**Arabidopsis thaliana Probable splicing factor 3A subunit 1 (At1g14650)**

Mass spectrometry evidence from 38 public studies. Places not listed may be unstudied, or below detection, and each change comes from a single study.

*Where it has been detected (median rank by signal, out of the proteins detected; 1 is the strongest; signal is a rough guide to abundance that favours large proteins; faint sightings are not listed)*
mature pollen [no. 760 of 3700 (1 study)]
root [no. 1700 of 6600 (5 studies, 820 to 2500)]
cultured cells [no. 1500 of 3500 (3 studies, 1300 to 1600)]
seedling [no. 1800 of 5000 (12 studies, middle half 1500 to 2100)]
shoot [no. 2000 of 5200 (4 studies, 1300 to 2800)]
leaf epidermis (Arabidopsis thaliana with Fusarium graminearum) [no. 1700 of 3600 (1 study)]
leaf [no. 1600 of 3200 (4 studies, 1400 to 2200)]
cell suspension culture [no. 2400 of 4800 (1 study)]
leaf epidermis [no. 2100 of 3700 (1 study)]
whole plant [no. 2500 of 4600 (4 studies, 2300 to 2800)]
seed [no. 4000 of 7800 (1 study)]

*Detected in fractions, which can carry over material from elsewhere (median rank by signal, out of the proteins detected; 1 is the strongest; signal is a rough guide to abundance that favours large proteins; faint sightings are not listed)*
leaf nuclei, nuclear extract [no. 460 of 1600 (1 study)]
inflorescence, nuclei-enriched extract [no. 710 of 3200 (1 study)]
cell suspension culture, soluble fraction [no. 1400 of 6000 (1 study)]

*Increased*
leaves of 28-day-old Arabidopsis thaliana plants | pNHP1 line vs wild type | 2.3x (n=3)
leaves of 28-day-old Arabidopsis thaliana plants | pNHP2 line vs wild type | 3x (n=3)

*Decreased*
Arabidopsis thaliana Col-0 plants | carbon starvation vs control with carbon | 4.1x (n=4)
Arabidopsis thaliana Col-0 plants | nitrogen starvation vs control with nitrogen | 1.6x (n=4)
Arabidopsis thaliana plants | carbon starvation vs control with carbon, in atg5 knockout | 2x (n=4)
Arabidopsis thaliana plants | carbon starvation vs control with carbon, in atg7 knockout | 3.1x (n=4); this study has 2 more such comparisons

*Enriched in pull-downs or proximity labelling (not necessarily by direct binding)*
streptavidin pull-downs from biotin-treated 7-day-old Arabidopsis thaliana seedlings | GBPL3-TurboID-3HA pull-down vs wild-type control pull-down | quantified only in GBPL3 bait (n=2)
formaldehyde-crosslinked seedlings of Arabidopsis thaliana, snRNA pull-downs with biotinylated antisense oligonucleotides | U1 snRNA pull-down vs lacZ control oligonucleotide | quantified only in U1 snRNA (n=3)
streptavidin pull-downs from 10-day-old Arabidopsis thaliana seedlings | PININ-TurboID vs TurboID-YFP control | 9.2x (n=3)
anti-GFP pull-downs from nucleus-enriched extracts of 10-day-old Arabidopsis thaliana seedlings | ACINUS-VENUS-TurboID pull-down vs YFP-TurboID control pull-down | 4.7x (n=3)